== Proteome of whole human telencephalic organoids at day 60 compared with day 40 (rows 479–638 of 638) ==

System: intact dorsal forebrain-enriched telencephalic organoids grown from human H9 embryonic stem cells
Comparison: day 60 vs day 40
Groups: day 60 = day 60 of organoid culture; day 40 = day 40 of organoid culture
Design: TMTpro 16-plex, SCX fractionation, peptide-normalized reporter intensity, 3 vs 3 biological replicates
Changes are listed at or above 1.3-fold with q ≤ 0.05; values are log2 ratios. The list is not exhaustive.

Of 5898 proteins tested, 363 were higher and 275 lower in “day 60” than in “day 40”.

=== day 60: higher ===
NDUFA8  +0.5
UQCRC1  +0.5
MTRES1  +0.5
RTN3  +0.5
RAB23  +0.5
CORO1A  +0.5
CEND1  +0.5
SYNJ1  +0.5
CERS6  +0.5
PCDHA4  +0.5
AP3B2  +0.5
PC  +0.5
LRRC75A  +0.5
ACSL4  +0.5
H1-0  +0.5
IGSF8  +0.5
AK1  +0.5
PRKAG2  +0.5
NFASC  +0.4
RAB2B  +0.4
IDS  +0.4
AMN1  +0.4
PIK3CB  +0.4
CXCL12  +0.4
KIF21B  +0.4
FHOD3  +0.4
DYNLT1  +0.4
RAB5A  +0.4
OXCT1  +0.4
PFKM  +0.4
NDUFA13  +0.4
ATP6V0D1  +0.4
NDUFB4  +0.4
C18orf32  +0.4
MYO5A  +0.4
NAP1L5  +0.4
NDUFA9  +0.4
ATP1B2  +0.4
NDUFS5  +0.4
NDUFB9  +0.4
PDHX  +0.4
FRMD5  +0.4
UQCRB  +0.4
IDH3A  +0.4
TUBB6  +0.4
ACAT1  +0.4
BCAP29  +0.4
MPV17  +0.4
CAMKK1  +0.4
SEPTIN3  +0.4
CLCN4  +0.4
ATP5MJ  +0.4
ATP2B2  +0.4
SGTB  +0.4
PAG1  +0.4
NDUFA6  +0.4
SARS1  +0.4
NDUFB7  +0.4
STX12  +0.4
ATP1B1  +0.4
NUDT4  +0.4
SCARB1  +0.4
NDUFA12  +0.4
ATL3  +0.4
PDGFC  +0.4
MYO9A  +0.4
ATL1  +0.4
MYO5B  +0.4
ATP6V1A  +0.4
VPS37D  +0.4
COA3  +0.4
MDH2  +0.4
DOP1B  +0.4
DSTN  +0.4
CYB5A  +0.4
KBTBD2  +0.4
MPC2  +0.4
FJX1  +0.4
ZFYVE1  +0.4
SLC22A23  +0.4
AKR1C3  +0.4
LETMD1  +0.4
PPP3CB  +0.4
TRIO  +0.4
DBI  +0.4
LSS  +0.4
ATP6V1C1  +0.4
PACSIN1  +0.4
NDUFA5  +0.4
DIRAS1  +0.4
ACADSB  +0.4
SLC25A11  +0.4
NCDN  +0.4
ATP6V1H  +0.4
RIPOR1  +0.4
CAMK1D  +0.4
ACO2  +0.4
OPHN1  +0.4
RAB18  +0.4
NDUFC2  +0.4
NDUFS6  +0.4
MICAL1  +0.4
TBC1D1  +0.4
GRIP1  +0.4
KIF5A  +0.4
RGS17  +0.4
IQGAP2  +0.4
CKB  +0.4
PLEKHO1  +0.4
KIFAP3  +0.4
TRIM47  +0.4
NDUFV1  +0.4
ATP5PO  +0.4
NRXN1  +0.4
CDKN2C  +0.4
RMC1  +0.4
PDXK  +0.4
KIDINS220  +0.4
GDAP1L1  +0.4
TMEM177  +0.4
SLC8A1  +0.4
DPY19L1  +0.4
CRAT  +0.4
LGALSL  +0.4

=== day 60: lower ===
TMPO  -0.4
ZNHIT3  -0.4
SCD  -0.4
SMARCAL1  -0.4
POLD2  -0.4
IGFBP2  -0.4
XXYLT1  -0.4
RPRD1B  -0.4
NUP50  -0.4
CHEK1  -0.4
PRRC2C  -0.4
FBN1  -0.4
PRDX6  -0.4
POLE4  -0.4
NBN  -0.4
SMC4  -0.4
PAK4  -0.4
HMGN1  -0.4
ENSA  -0.4
MCM2  -0.4
STK26  -0.4
KIF11  -0.4
CEP43  -0.4
ZKSCAN8  -0.4
RBM3  -0.4
SEC61B  -0.4
TTI2  -0.4
IQGAP3  -0.4
FKBP5  -0.4
RFX4  -0.4
SPATA33  -0.4
NCAPG  -0.4
MCM6  -0.4
TTC39C  -0.4
NOP16  -0.4
MINPP1  -0.4